Title: rpl16 (Large ribosomal subunit protein uL16c), Arabidopsis thaliana [P56793]

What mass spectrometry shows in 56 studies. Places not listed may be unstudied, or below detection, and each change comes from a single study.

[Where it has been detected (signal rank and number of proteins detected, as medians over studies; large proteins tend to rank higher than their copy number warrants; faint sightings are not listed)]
whole plant [#320 of 4600 (5 studies, 68 to 730)]
shoot [#410 of 4400 (5 studies, 340 to 3300)]
rosette [#380 of 3100 (4 studies, 220 to 900)]
seedling [#630 of 3900 (18 studies, middle half 430 to 720)]
leaf [#570 of 2700 (10 studies, middle half 340 to 770)]
seedling (Arabidopsis thaliana with Actinacidiphila bryophytorum) [#560 of 2400 (1 study)]
seedling (Arabidopsis thaliana with Actinacidiphila cocklensis) [#650 of 2400 (1 study)]
leaf epidermis (Arabidopsis thaliana with Fusarium graminearum) [#1700 of 3600 (1 study)]
seed [#2500 of 7800 (1 study)]
root [#2900 of 6200 (2 studies, 2800 to 3000)]
leaf epidermis [#2300 of 3700 (1 study)]

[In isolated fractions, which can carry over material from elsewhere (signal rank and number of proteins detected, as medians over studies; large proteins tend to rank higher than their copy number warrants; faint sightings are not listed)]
shoot, thylakoids [#91 of 2600 (1 study)]
leaf, thylakoid membranes [#110 of 1100 (3 studies, 92 to 130)]
leaf, cell wall [#190 of 2300 (1 study)]
leaf, membranes [#210 of 2000 (2 studies, 190 to 240)]
leaf, thylakoid BN-PAGE band 1 [#100 of 460 (1 study)]
seed, monosomes [#380 of 6300 (1 study)]
leaf nuclei, nuclear extract [#190 of 1600 (1 study)]
chloroplasts [#320 of 3700 (1 study)]
leaf, thylakoid BN-PAGE band 2 [#110 of 440 (1 study)]
leaf, thylakoid BN-PAGE band 3 [#110 of 380 (1 study)]
inflorescence, nuclei-enriched extract [#600 of 3200 (1 study)]

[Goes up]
48 h vs 26 h after imbibition, in seeds of Arabidopsis thaliana Col-0: 2.3x (n=3)
72 h vs 48 h after imbibition, in seeds of Arabidopsis thaliana Col-0: 5.8x (n=3)
8 h white light vs 0 h (etiolated), in whole seedlings of Arabidopsis thaliana Col-0 grown 3 days in the dark: 2.2x (n=3)
24 h white light vs 0 h (etiolated), in whole seedlings of Arabidopsis thaliana Col-0 grown 3 days in the dark: 7.3x (n=3)
48 h white light vs 0 h (etiolated), in whole seedlings of Arabidopsis thaliana Col-0 grown 3 days in the dark: 11x (n=3)
72 h white light vs 0 h (etiolated), in whole seedlings of Arabidopsis thaliana Col-0 grown 3 days in the dark: 15x (n=3)
96 h white light vs 0 h (etiolated), in whole seedlings of Arabidopsis thaliana Col-0 grown 3 days in the dark: 15x (n=3)
48 h phosphate resupply vs continued phosphate starvation, in shoots of Arabidopsis thaliana seedlings: 4.4x (n=4)

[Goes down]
iron deficiency vs control, in rosette leaves of hydroponically grown Arabidopsis thaliana Col-0 plants: 1.7x (n=4)
simultaneous copper and iron deficiency vs control, in rosette leaves of hydroponically grown Arabidopsis thaliana Col-0 plants: 3.1x (n=4)
pNHP2 line vs wild type, in leaves of 28-day-old Arabidopsis thaliana plants: 1.9x (n=3)
gnat7 knockout vs wild type, in rosette leaves of 7-week-old Arabidopsis thaliana Col-0 plants grown in short days: 2.6x (n=4)
Cvi-0 vs Col-0, imbibed seeds, monosomal fraction, in seeds of Arabidopsis thaliana accession Cvi-0 vs seeds of Arabidopsis thaliana accession Col-0: 6.3x (n=3)
gun1-101 clpc1 double mutant (20 days) vs wild type (11 days), in seedlings of Arabidopsis thaliana Col-0: 1.8x (n=3)
bpg2 mutant with heterozygous uS10c deletion vs wild type, in 3-day-old Arabidopsis thaliana seedlings: 4.3x (n=3)
150 mM NaCl for 2 days vs untreated, in Col-0, in seedlings of Arabidopsis thaliana Col-0: 8.7x (n=3)
150 mM NaCl for 2 days vs untreated, in bes1-D, in seedlings of Arabidopsis thaliana bes1-D mutant: 12x (n=3)
lincomycin vs untreated, in gun1-102 mutant, in 6-day-old Arabidopsis thaliana gun1-102 mutant seedlings: quantified only in gun1 control (n=3)
var1-1 mutant vs wild type, under cold stress at 12 °C, in whole Arabidopsis thaliana plants: 3.3x (n=3)
nitrogen starvation vs control with nitrogen, in Arabidopsis thaliana Col-0 plants: 2.5x (n=4)
nitrogen starvation vs control with nitrogen, in atg5 knockout, in Arabidopsis thaliana plants: 4.2x (n=4)
nitrogen starvation vs control with nitrogen, in atg7 knockout, in Arabidopsis thaliana plants: 4.4x (n=4)
nitrogen starvation vs control with nitrogen, in atg8 nine-gene mutant, in Arabidopsis thaliana plants: 3x (n=4)